**Sus scrofa OCRL – phosphoinositide 5-phosphatase**

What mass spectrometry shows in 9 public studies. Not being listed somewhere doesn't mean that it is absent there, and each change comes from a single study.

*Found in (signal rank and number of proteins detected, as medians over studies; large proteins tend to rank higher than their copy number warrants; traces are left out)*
• caudate nucleus | no. 1400 of 5100 (1 study)
• cerebral cortex | no. 1700 of 4600 (1 study)
• liver | no. 2500 of 5600 (1 study)
• granulosa cells | no. 2700 of 4300 (1 study)
• anterior pituitary cells | no. 3700 of 6400 (1 study)
• right atrium | no. 3500 of 5200 (1 study)
• left atrium | no. 3600 of 5200 (1 study)
• pancreatic ductal organoids | no. 4600 of 8300 (1 study)
• pancreas | no. 4300 of 6500 (2 studies, 4100 to 4600)

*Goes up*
• longissimus dorsi muscle of large-body Lijiang pigs; 6 months vs 0 months old, large-body Lijiang pigs: quantified only in large 6 mo (n=3)
• longissimus dorsi muscle of small-body Lijiang pigs; 6 months vs 0 months old, small-body Lijiang pigs: 10-fold (n=3)